## C14B9.10 (Complex III subunit 9) in Caenorhabditis elegans

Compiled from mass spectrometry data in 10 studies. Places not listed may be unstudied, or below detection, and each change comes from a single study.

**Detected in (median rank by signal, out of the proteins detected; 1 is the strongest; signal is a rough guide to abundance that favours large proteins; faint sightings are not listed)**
• whole body: #390 of 5100 (4 studies, 240 to 1100)
• whole organism: #680 of 4300 (2 studies, 330 to 1000)
• intestine: #740 of 2100 (1 study)
• gonad: #1000 of 2500 (1 study)
• whole animal: #1600 of 6000 (1 study)
• young adult: #2000 of 4900 (1 study)

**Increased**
• insoluble fraction of lysate from non-synchronized hsp-17 deletion Caenorhabditis elegans heated at 37 °C | added Sip1 vs no added chaperone | 3.2x (n=4)

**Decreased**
• whole adult C. elegans worms | daf-2(e1370) vs wild type, both at day 15 of adulthood | 3.9x (n=4)

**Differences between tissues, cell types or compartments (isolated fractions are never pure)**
• Caenorhabditis elegans | gonad vs intestine, single-worm tissue | 2.5x lower (n=6)
• Caenorhabditis elegans | gonad vs intestine, tissue pooled from five worms | 3.2x lower (n=4)
• Caenorhabditis elegans | gonad vs intestine | 2.9x lower (n=3)